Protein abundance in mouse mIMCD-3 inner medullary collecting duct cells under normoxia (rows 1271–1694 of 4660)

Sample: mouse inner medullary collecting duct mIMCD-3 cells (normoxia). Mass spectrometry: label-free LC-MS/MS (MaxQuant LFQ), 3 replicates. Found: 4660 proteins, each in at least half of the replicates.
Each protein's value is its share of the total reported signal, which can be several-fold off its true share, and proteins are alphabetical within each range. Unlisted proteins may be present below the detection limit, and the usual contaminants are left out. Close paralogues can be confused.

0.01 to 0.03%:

| symbol | description |
| --- | --- |
| Aatf | Protein AATF |
| Acot7 | Cytosolic acyl coenzyme A thioester hydrolase |
| Actr1b | Beta-centractin |
| Add1 | Alpha-adducin |
| Aip | AH receptor-interacting protein |
| Ak3 | GTP:AMP phosphotransferase AK3, mitochondrial |
| Akr1b8 | Aldose reductase-related protein 2 |
| Alad | Delta-aminolevulinic acid dehydratase |
| Ap1g1 | AP-1 complex subunit gamma-1 |
| Ap1m1 | AP-1 complex subunit mu-1 |
| Ap2a1 | AP-2 complex subunit alpha-1 |
| Aqr | RNA helicase aquarius |
| Armc10 | Armadillo repeat-containing protein 10 |
| Atad1 | Outer mitochondrial transmembrane helix translocase |
| Atad3a | ATPase family AAA domain-containing protein 3A |
| Atl3 | Atlastin-3 |
| Atp13a1 | Endoplasmic reticulum transmembrane helix translocase |
| Atp6v1g1 | V-type proton ATPase subunit G 1 |
| Atrx | Transcriptional regulator ATRX |
| Bin1 | Myc box-dependent-interacting protein 1 |
| Bloc1s5 | Biogenesis of lysosome-related organelles complex 1 subunit 5 |
| Bms1 | BMS1 homolog, ribosome assembly protein (Yeast) |
| Bod1l | Biorientation of chromosomes in cell division protein 1-like 1 |
| Bola1 | BolA-like protein 1 |
| Bptf | Bromodomain PHD finger transcription factor |
| Bsg | Basigin |
| C1qbp | Complement component 1 Q subcomponent-binding protein, mitochondrial |
| Camk2d | Calcium/calmodulin-dependent protein kinase type II subunit delta |
| Capn1 | Calpain-1 catalytic subunit |
| Cast | Calpastatin |
| Cfdp1 | Craniofacial development protein 1 |
| Chd3 | Chromodomain helicase DNA binding protein 3 |
| Cks1b | Cyclin-dependent kinases regulatory subunit 1 |
| Cmtr1 | Cap-specific mRNA (nucleoside-2'-O-)-methyltransferase 1 |
| Cobll1 | Cordon-bleu protein-like 1 |
| Col18a1 | Collagen alpha-1(XVIII) chain |
| Colgalt1 | Procollagen galactosyltransferase 1 |
| Copg2 | Coatomer subunit gamma-2 |
| Cpsf4 | Cleavage and polyadenylation specificity factor subunit 4 |
| Crnkl1 | Crooked neck-like protein 1 |
| Cstf3 | Cleavage stimulation factor subunit 3 |
| Cux1 | Homeobox protein cut-like |
| Cyfip1 | Cytoplasmic FMR1-interacting protein 1 |
| Dbt | Lipoamide acyltransferase component of branched-chain alpha-keto acid dehydrogenase complex, mitochondrial |
| Dcakd | Dephospho-CoA kinase domain-containing protein |
| Dctn4 | Dynactin subunit 4 |
| Ddah2 | Putative hydrolase DDAH2 |
| Dhrs4 | Dehydrogenase/reductase SDR family member 4 |
| Dlg1 | Disks large homolog 1 |
| Dnaja3 | DnaJ homolog subfamily A member 3, mitochondrial |
| Dnajc3 | DnaJ homolog subfamily C member 3 |
| Dnajc7 | DnaJ homolog subfamily C member 7 |
| Dnajc8 | DnaJ homolog subfamily C member 8 |
| Dock7 | Dedicator of cytokinesis protein 7 |
| Drg1 | Developmentally-regulated GTP-binding protein 1 |
| Dynlrb1 | Dynein light chain roadblock-type 1 |
| Ecpas | Proteasome adapter and scaffold protein ECM29 |
| Edf1 | Endothelial differentiation-related factor 1 |
| Eif3m | Eukaryotic translation initiation factor 3 subunit M |
| Elob | Elongin-B |
| Elp1 | Elongator complex protein 1 |
| Emc1 | ER membrane protein complex subunit 1 |
| Emd | Emerin |
| Enah | Protein enabled homolog |
| Epha2 | Ephrin type-A receptor 2 |
| Erc1 | ELKS/Rab6-interacting/CAST family member 1 |
| Esyt2 | Extended synaptotagmin-2 |
| Exosc5 | Exosome complex component RRP46 |
| Fam136a | Protein FAM136A |
| Far1 | Fatty acyl-CoA reductase 1 |
| Gapvd1 | GTPase-activating protein and VPS9 domain-containing protein 1 |
| Gar1 | H/ACA ribonucleoprotein complex subunit 1 |
| Gatad2a | Transcriptional repressor p66 alpha |
| Gnl3 | Guanine nucleotide-binding protein-like 3 |
| Golga2 | Golgin subfamily A member 2 |
| Gtpbp4 | GTP-binding protein 4 |
| H6pd | GDH/6PGL endoplasmic bifunctional protein |
| Hdac6 | Protein deacetylase HDAC6 |
| Herc4 | Probable E3 ubiquitin-protein ligase HERC4 |
| Hgs | Hepatocyte growth factor-regulated tyrosine kinase substrate |
| Hip1 | Huntingtin-interacting protein 1 |
| Hmga1 | High mobility group protein HMG-I/HMG-Y |
| Hmgb3 | High mobility group protein B3 |
| Hnrnph3 | Heterogeneous nuclear ribonucleoprotein H3 |
| Ipo4 | Importin-4 |
| Ipo7 | Importin-7 |
| Ipo9 | Importin-9 |
| Itpa | Inosine triphosphate pyrophosphatase |
| Iws1 | Protein IWS1 homolog |
| Kif2c | Kinesin-like protein KIF2C |
| L1cam | Neural cell adhesion molecule L1 |
| Ldhb | L-lactate dehydrogenase B chain |
| Letm1 | Mitochondrial proton/calcium exchanger protein |
| Llgl1 | Lethal(2) giant larvae protein homolog 1 |
| Lman1 | Protein ERGIC-53 |
| Lrrfip1 | Leucine-rich repeat flightless-interacting protein 1 |
| Lsm5 | U6 snRNA-associated Sm-like protein LSm5 |
| Ly75 | Lymphocyte antigen 75 |
| Mad1l1 | Mitotic spindle assembly checkpoint protein MAD1 |
| Mccc2 | Methylcrotonoyl-CoA carboxylase beta chain, mitochondrial |
| Mdn1 | Midasin |
| Mepce | 7SK snRNA methylphosphate capping enzyme |
| Mix23 | Protein MIX23 |
| Mmut | Methylmalonyl-CoA mutase, mitochondrial |
| Mpst | 3-mercaptopyruvate sulfurtransferase |
| Mre11 | Double-strand break repair protein MRE11 |
| Mri1 | Methylthioribose-1-phosphate isomerase |
| Mrpl11 | Large ribosomal subunit protein uL11m |
| Mrpl37 | Large ribosomal subunit protein mL37 |
| Mrpl39 | Large ribosomal subunit protein mL39 |
| Mrps27 | Small ribosomal subunit protein mS27 |
| Mrps34 | Small ribosomal subunit protein mS34 |
| Mrps7 | Small ribosomal subunit protein uS7m |
| Mtx2 | Metaxin-2 |
| Myl1/Myl3 | Myosin light chain 1/3, skeletal muscle isoform |
| Ndrg1 | Protein NDRG1 |
| Ndufa10 | NADH dehydrogenase [ubiquinone] 1 alpha subcomplex subunit 10, mitochondrial |
| Ndufa9 | NADH dehydrogenase [ubiquinone] 1 alpha subcomplex subunit 9, mitochondrial |
| Ndufs2 | NADH dehydrogenase [ubiquinone] iron-sulfur protein 2, mitochondrial |
| Nedd4 | E3 ubiquitin-protein ligase NEDD4 |
| Nfu1 | NFU1 iron-sulfur cluster scaffold homolog, mitochondrial |
| Nifk | MKI67 FHA domain-interacting nucleolar phosphoprotein |
| Nip7 | 60S ribosome subunit biogenesis protein NIP7 homolog |
| Nipsnap2 | Protein NipSnap homolog 2 |
| Nln | Neurolysin, mitochondrial |
| Nop10 | H/ACA ribonucleoprotein complex subunit 3 |
| Npm3 | Nucleoplasmin-3 |
| Nras | GTPase NRas |
| Nudc | Nuclear migration protein nudC |
| Nufip2 | FMR1-interacting protein NUFIP2 |
| Nup35 | Nucleoporin NUP35 |
| Nup37 | Nucleoporin Nup37 |
| Nup88 | Nuclear pore complex protein Nup88 |
| Nutf2 | Nuclear transport factor 2 |
| Ogt | UDP-N-acetylglucosamine--peptide N-acetylglucosaminyltransferase 110 kDa subunit |
| Osbp | Oxysterol-binding protein 1 |
| Pafah1b2 | Platelet-activating factor acetylhydrolase IB subunit alpha2 |
| Pak1ip1 | p21-activated protein kinase-interacting protein 1 |
| Palld | Palladin |
| Pbrm1 | Protein polybromo-1 |
| Pc | Pyruvate carboxylase, mitochondrial |
| Pcyox1 | Prenylcysteine oxidase 1 |
| Pdcd5 | Programmed cell death protein 5 |
| Pdlim4 | PDZ and LIM domain protein 4 |
| Pdxdc1 | Pyridoxal-dependent decarboxylase domain-containing protein 1 |
| Pfdn2 | Prefoldin subunit 2 |
| Pin1 | Peptidyl-prolyl cis-trans isomerase NIMA-interacting 1 |
| Plaa | Phospholipase A-2-activating protein |
| Pold1 | DNA polymerase delta catalytic subunit |
| Poldip2 | Polymerase delta-interacting protein 2 |
| Polr2c | DNA-directed RNA polymerase II subunit RPB3 |
| Polr2e | DNA-directed RNA polymerases I, II, and III subunit RPABC1 |
| Ppat | Amidophosphoribosyltransferase |
| Ppil1 | Peptidyl-prolyl cis-trans isomerase-like 1 |
| Ppil4 | Peptidyl-prolyl cis-trans isomerase-like 4 |
| Ppwd1 | Peptidylprolyl isomerase domain and WD repeat-containing protein 1 |
| Prc1 | Protein regulator of cytokinesis 1 |
| Prkaa1 | 5'-AMP-activated protein kinase catalytic subunit alpha-1 |
| Prkar2a | cAMP-dependent protein kinase type II-alpha regulatory subunit |
| Prmt5 | Protein arginine N-methyltransferase 5 |
| Psap | Prosaposin |
| Psmd8 | 26S proteasome non-ATPase regulatory subunit 8 |
| Psme1 | Proteasome activator complex subunit 1 |
| Ptbp3 | Polypyrimidine tract-binding protein 3 |
| Ptms | Parathymosin |
| Ptpn13 | Tyrosine-protein phosphatase non-receptor type 13 |
| R3hdm4 | R3H domain-containing protein 4 |
| Rad21 | Double-strand-break repair protein rad21 homolog |
| Rala | Ras-related protein Ral-A |
| Rbm8a | RNA-binding protein 8A |
| Rdh11 | Retinol dehydrogenase 11 |
| Rnmt | mRNA cap guanine-N(7) methyltransferase |
| Rock2 | Rho-associated protein kinase 2 |
| Rprd1b | Regulation of nuclear pre-mRNA domain-containing protein 1B |
| Sacm1l | Phosphatidylinositol-3-phosphatase SAC1 |
| Scaf11 | SR-related CTD-associated factor 11 |
| Sec63 | Translocation protein SEC63 homolog |
| Seh1l | Nucleoporin SEH1 |
| Sephs1 | Selenide, water dikinase 1 |
| Skp1 | S-phase kinase-associated protein 1 |
| Slc7a5 | Large neutral amino acids transporter small subunit 1 |
| Smarcc1 | SWI/SNF complex subunit SMARCC1 |
| Smarce1 | SWI/SNF-related matrix-associated actin-dependent regulator of chromatin subfamily E member 1 |
| Smn1 | Survival motor neuron protein |
| Snrpa | U1 small nuclear ribonucleoprotein A |
| Snx3 | Sorting nexin-3 |
| Sod1 | Superoxide dismutase [Cu-Zn] |
| Specc1 | Cytospin-B |
| Sqstm1 | Sequestosome-1 |
| Srm | Spermidine synthase |
| Srp54 | Signal recognition particle subunit SRP54 |
| Srprb | Signal recognition particle receptor subunit beta |
| Stxbp2 | Syntaxin-binding protein 2 |
| Sumo1 | Small ubiquitin-related modifier 1 |
| Sympk | Symplekin |
| Taco1 | Translational activator of cytochrome c oxidase 1 |
| Tbcd | Tubulin-specific chaperone D |
| Timm50 | Mitochondrial import inner membrane translocase subunit TIM50 |
| Tor1aip1 | Torsin-1A-interacting protein 1 |
| Tsr1 | Pre-rRNA-processing protein TSR1 homolog |
| Ube2z | Ubiquitin-conjugating enzyme E2 Z |
| Ubxn1 | UBX domain-containing protein 1 |
| Unc119b | Protein unc-119 homolog B |
| Uqcrfs1 | Cytochrome b-c1 complex subunit Rieske, mitochondrial |
| Usp39 | Ubiquitin carboxyl-terminal hydrolase 39 |
| Utp18 | U3 small nucleolar RNA-associated protein 18 homolog |
| Wbp11 | WW domain-binding protein 11 |
| Wdr12 | Ribosome biogenesis protein WDR12 |
| Xpo5 | Exportin-5 |
| Xrcc1 | DNA repair protein XRCC1 |
| Xrcc6 | X-ray repair cross-complementing protein 6 |
| Ylpm1 | YLP motif-containing protein 1 |
| Zc3h11a | Zinc finger CCCH domain-containing protein 11A |
| Znf207 | BUB3-interacting and GLEBS motif-containing protein ZNF207 |

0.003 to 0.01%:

| gene | protein |
| --- | --- |
| 2900026A02Rik | RIKEN cDNA 2900026A02 gene |
| Acp6 | Lysophosphatidic acid phosphatase type 6 |
| Acsf2 | Medium-chain acyl-CoA ligase ACSF2, mitochondrial |
| Aldh16a1 | Aldehyde dehydrogenase family 16 member A1 |
| Alkbh5 | RNA demethylase ALKBH5 |
| Ankle2 | Ankyrin repeat and LEM domain-containing protein 2 |
| Apip | Methylthioribulose-1-phosphate dehydratase |
| Apmap | Adipocyte plasma membrane-associated protein |
| Arfip1 | Arfaptin-1 |
| Arhgef1 | Rho guanine nucleotide exchange factor 1 |
| Arid1a | AT-rich interactive domain-containing protein 1A |
| Atox1 | Copper transport protein ATOX1 |
| Atp6v0d1 | V-type proton ATPase subunit d 1 |
| Atxn10 | Ataxin-10 |
| Atxn2 | Ataxin-2 |
| Aurkb | Aurora kinase B |
| Baz1a | Bromodomain adjacent to zinc finger domain protein 1A |
| Bphl | Serine hydrolase BPHL |
| Brd2 | Bromodomain-containing protein 2 |
| Brix1 | Ribosome biogenesis protein BRX1 homolog |
| Btf3l4 | Transcription factor BTF3 homolog 4 |
| Bzw1 | eIF5-mimic protein 2 |
| Casp3 | Caspase-3 |
| Casp8 | Caspase-8 |
| Ccdc12 | Coiled-coil domain-containing protein 12 |
| Cdc73 | Parafibromin |
| Cdca8 | Borealin |
| Cdh2 | Cadherin-2 |
| Cdk11b | Cyclin-dependent kinase 11B |
| Cdkn2aip | CDKN2A-interacting protein |
| Chaf1a | Chromatin assembly factor 1 subunit A |
| Champ1 | Chromosome alignment-maintaining phosphoprotein 1 |
| Chchd6 | MICOS complex subunit Mic25 |
| Chmp4b | Charged multivesicular body protein 4b |
| Chordc1 | Cysteine and histidine-rich domain-containing protein 1 |
| Cks2 | Cyclin-dependent kinases regulatory subunit 2 |
| Cluh | Clustered mitochondria protein homolog |
| Cops6 | COP9 signalosome complex subunit 6 |
| Cops8 | COP9 signalosome complex subunit 8 |
| Copz1 | Coatomer subunit zeta-1 |
| Crip2 | Cysteine-rich protein 2 |
| Ctc1 | CST complex subunit CTC1 |
| Ctdp1 | RNA polymerase II subunit A C-terminal domain phosphatase |
| Ctsa | Lysosomal protective protein |
| Cttnbp2nl | CTTNBP2 N-terminal-like protein |
| Cul1 | Cullin-1 |
| Cul3 | Cullin-3 |
| Dcps | m7GpppX diphosphatase |
| Ddt | D-dopachrome decarboxylase |
| Ddx50 | ATP-dependent RNA helicase DDX50 |
| Ddx56 | Probable ATP-dependent RNA helicase DDX56 |
| Dido1 | Death-inducer obliterator 1 |
| Dnajb11 | DnaJ homolog subfamily B member 11 |
| Dnajc13 | DnaJ heat shock protein family (Hsp40) member C13 |
| Dnm2 | Dynamin-2 |
| Dnttip2 | Deoxynucleotidyltransferase terminal-interacting protein 2 |
| Drg2 | Developmentally-regulated GTP-binding protein 2 |
| Dsp | Desmoplakin |
| Dtymk | Thymidylate kinase |
| Dync1li2 | Cytoplasmic dynein 1 light intermediate chain 2 |
| Ehd4 | EH domain-containing protein 4 |
| Eif2b4 | Translation initiation factor eIF2B subunit delta |
| Eif4a2 | Eukaryotic initiation factor 4A-II |
| Elac2 | Zinc phosphodiesterase ELAC protein 2 |
| Epb41l5 | Band 4.1-like protein 5 |
| Epcam | Epithelial cell adhesion molecule |
| Eral1 | GTPase Era, mitochondrial |
| Exosc6 | Exosome complex component MTR3 |
| Exosc7 | Exosome complex exonuclease RRP42 |
| Ezh2 | Histone-lysine N-methyltransferase EZH2 |
| Fblim1 | Filamin-binding LIM protein 1 |
| Fech | Ferrochelatase, mitochondrial |
| Fermt2 | Fermitin family homolog 2 |
| Fhl1 | Four and a half LIM domains protein 1 |
| Fkbp8 | Peptidyl-prolyl cis-trans isomerase FKBP8 |
| Frg1 | Protein FRG1 |
| Gcdh | Glutaryl-CoA dehydrogenase, mitochondrial |
| Glipr2 | Golgi-associated plant pathogenesis-related protein 1 |
| Golga3 | Golgin subfamily A member 3 |
| Golgb1 | Golgin B1 |
| Gtf2f1 | General transcription factor IIF subunit 1 |
| Gtf2f2 | General transcription factor IIF subunit 2 |
| H2ax | Histone H2AX |
| Heatr1 | HEAT repeat-containing protein 1 |
| Hibch | 3-hydroxyisobutyryl-CoA hydrolase, mitochondrial |
| Idh1 | Isocitrate dehydrogenase [NADP] cytoplasmic |
| Isyna1 | Inositol-3-phosphate synthase 1 |
| Itgav | Integrin alpha-V |
| Itgb6 | Integrin beta-6 |
| Jpt2 | Jupiter microtubule associated homolog 2 |
| Kdm2a | Lysine-specific demethylase 2A |
| Kif23 | Kinesin-like protein KIF23 |
| Kif4 | Chromosome-associated kinesin KIF4 |
| Krt20 | Keratin, type I cytoskeletal 20 |
| Lama5 | Laminin subunit alpha-5 |
| Lamc1 | Laminin subunit gamma-1 |
| Lims1 | LIM and senescent cell antigen-like-containing domain protein |
| Lrrc40 | Leucine-rich repeat-containing protein 40 |
| Lrrc47 | Leucine-rich repeat-containing protein 47 |
| Lsm3 | U6 snRNA-associated Sm-like protein LSm3 |
| Lsm4 | U6 snRNA-associated Sm-like protein LSm4 |
| Lss | Lanosterol synthase |
| Luc7l | Putative RNA-binding protein Luc7-like 1 |
| Luzp1 | Leucine zipper protein 1 |
| M6pr | Cation-dependent mannose-6-phosphate receptor |
| Mark2 | Serine/threonine-protein kinase MARK2 |
| Mia3 | Transport and Golgi organization protein 1 homolog |
| Mme | Neprilysin |
| Mogs | Mannosyl-oligosaccharide glucosidase |
| Mrpl28 | Large ribosomal subunit protein bL28m |
| Mrpl3 | Large ribosomal subunit protein uL3m |
| Mrpl45 | Large ribosomal subunit protein mL45 |
| Mrpl46 | Large ribosomal subunit protein mL46 |
| Mrpl47 | Large ribosomal subunit protein uL29m |
| Mrpl9 | Large ribosomal subunit protein bL9m |
| Mrps23 | Small ribosomal subunit protein mS23 |
| Mrps30 | Large ribosomal subunit protein mL65 |
| Mrto4 | mRNA turnover protein 4 homolog |
| Naa25 | N-alpha-acetyltransferase 25, NatB auxiliary subunit |
| Nans | N-acetylneuraminate-9-phosphate synthase |
| Ncbp1 | Nuclear cap-binding protein subunit 1 |
| Ndc1 | Nucleoporin NDC1 |
| Nedd8 | Ubiquitin-like protein NEDD8 |
| Nfs1 | Cysteine desulfurase |
| Nhp2 | H/ACA ribonucleoprotein complex subunit 2 |
| Nipbl | Nipped-B-like protein |
| Nmral1 | NmrA-like family domain-containing protein 1 |
| Noc3l | Nucleolar complex protein 3 homolog |
| Nol6 | Nucleolar protein 6 |
| Nop14 | Nucleolar protein 14 |
| Nucks1 | Nuclear ubiquitous casein and cyclin-dependent kinase substrate 1 |
| Nup188 | Nucleoporin NUP188 |
| Nup43 | Nucleoporin Nup43 |
| Nup85 | Nuclear pore complex protein Nup85 |
| P10404 | MLV-related proviral Env polyprotein |
| Pafah1b3 | Platelet-activating factor acetylhydrolase IB subunit alpha1 |
| Pcmt1 | Protein-L-isoaspartate(D-aspartate) O-methyltransferase |
| Pcnp | PEST proteolytic signal-containing nuclear protein |
| Pcnt | Pericentrin |
| Pelp1 | Proline-, glutamic acid- and leucine-rich protein 1 |
| Pgls | 6-phosphogluconolactonase |
| Phpt1 | 14 kDa phosphohistidine phosphatase |
| Picalm | Phosphatidylinositol-binding clathrin assembly protein |
| Pitpnb | Phosphatidylinositol transfer protein beta isoform |
| Pnp | Purine nucleoside phosphorylase |
| Pola1 | DNA polymerase alpha catalytic subunit |
| Polr2h | DNA-directed RNA polymerases I, II, and III subunit RPABC3 |
| Pop1 | Processing of precursor 1, ribonuclease P/MRP family, (S. cerevisiae) |
| Ppp1r7 | Protein phosphatase 1 regulatory subunit 7 |
| Ppp1r8 | Nuclear inhibitor of protein phosphatase 1 |
| Ppp2r2a | Serine/threonine-protein phosphatase 2A 55 kDa regulatory subunit B alpha isoform |
| Ppp4r2 | Serine/threonine-protein phosphatase 4 regulatory subunit 2 |
| Ppp6c | Serine/threonine-protein phosphatase 6 catalytic subunit |
| Ppp6r3 | Serine/threonine-protein phosphatase 6 regulatory subunit 3 |
| Prkar1a | cAMP-dependent protein kinase type I-alpha regulatory subunit |
| Prkca | Protein kinase C alpha type |
| Prpsap2 | Phosphoribosyl pyrophosphate synthase-associated protein 2 |
| Ptk7 | Inactive tyrosine-protein kinase 7 |
| Ptpn11 | Tyrosine-protein phosphatase non-receptor type 11 |
| Ptpn14 | Tyrosine-protein phosphatase non-receptor type 14 |
| Pum3 | Pumilio homolog 3 |
| Purb | Transcriptional regulator protein Pur-beta |
| Pus7 | Pseudouridylate synthase 7 homolog |
| Pwp1 | Periodic tryptophan protein 1 homolog |
| Qki | KH domain-containing RNA-binding protein QKI |
| Rab3gap1 | Rab3 GTPase-activating protein catalytic subunit |
| Rai14 | Ankycorbin |
| Rbm10 | RNA-binding protein 10 |
| Rbx1 | E3 ubiquitin-protein ligase RBX1 |
| Rhot1 | Mitochondrial Rho GTPase 1 |
| Rpa2 | Replication protein A 32 kDa subunit |
| Rpap3 | RNA polymerase II-associated protein 3 |
| Rpp30 | Ribonuclease P protein subunit p30 |
| Rprd2 | Regulation of nuclear pre-mRNA domain-containing protein 2 |
| Rrp1b | Ribosomal RNA processing protein 1 homolog B |
| Rrp9 | U3 small nucleolar RNA-interacting protein 2 |
| Rtn3 | Reticulon-3 |
| Scyl1 | N-terminal kinase-like protein |
| Sec23a | Protein transport protein Sec23A |
| Sec23ip | SEC23-interacting protein |
| Sec24c | SEC24 homolog C, COPII coat complex component |
| Sec61b | Protein transport protein Sec61 subunit beta |
| Sfxn3 | Sideroflexin-3 |
| Skic8 | Superkiller complex protein 8 |
| Smarcd2 | SWI/SNF-related matrix-associated actin-dependent regulator of chromatin subfamily D member 2 |
| Smc5 | Structural maintenance of chromosomes protein 5 |
| Snx27 | Sorting nexin-27 |
| Strn3 | Striatin-3 |
| Strn4 | Striatin-4 |
| Stub1 | E3 ubiquitin-protein ligase CHIP |
| Thoc2 | THO complex subunit 2 |
| Tial1 | Nucleolysin TIAR |
| Tinagl1 | Tubulointerstitial nephritis antigen-like |
| Tm9sf3 | Transmembrane 9 superfamily member 3 |
| Tomm34 | Mitochondrial import receptor subunit TOM34 |
| Trim33 | E3 ubiquitin-protein ligase TRIM33 |
| Triobp | TRIO and F-actin-binding protein |
| Trmt112 | Multifunctional methyltransferase subunit TRM112-like protein |
| Trmt61a | tRNA (adenine(58)-N(1))-methyltransferase catalytic subunit TRMT61A |
| Trnt1 | CCA tRNA nucleotidyltransferase 1, mitochondrial |
| Txndc17 | Thioredoxin domain-containing protein 17 |
| Uap1l1 | UDP-N-acetylhexosamine pyrophosphorylase-like protein 1 |
| Ufd1 | Ubiquitin recognition factor in ER-associated degradation protein 1 |
| Usp15 | Ubiquitin carboxyl-terminal hydrolase 15 |
| Wdhd1 | WD repeat and HMG-box DNA-binding protein 1 |
| Wdr36 | WD repeat domain 36 |
| Wdr76 | WD repeat-containing protein 76 |
| Ythdc1 | YTH domain-containing protein 1 |
| Zfpl1 | Zinc finger protein-like 1 |
| Znf512 | Zinc finger protein 512 |